Clostridioides difficile M18 family aminopeptidase (CD630_10720)

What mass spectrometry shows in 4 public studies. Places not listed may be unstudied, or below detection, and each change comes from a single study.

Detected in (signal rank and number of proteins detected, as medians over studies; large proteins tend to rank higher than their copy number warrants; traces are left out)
- cultured cells  no. 420 of 1600 (3 studies, 360 to 1100)
- cultured cells (Clostridioides difficile with Agathobacter rectalis)  no. 780 of 1700 (1 study)

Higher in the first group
- Clostridioides difficile 630 grown anaerobically in mGAM medium; co-culture with Agathobacter rectalis vs mono-culture: 1.8x (n=4)
- spores of Clostridioides difficile 630 vs vegetative cells of Clostridioides difficile 630 grown in culture; spores vs vegetative cells: 4.4x (n=3)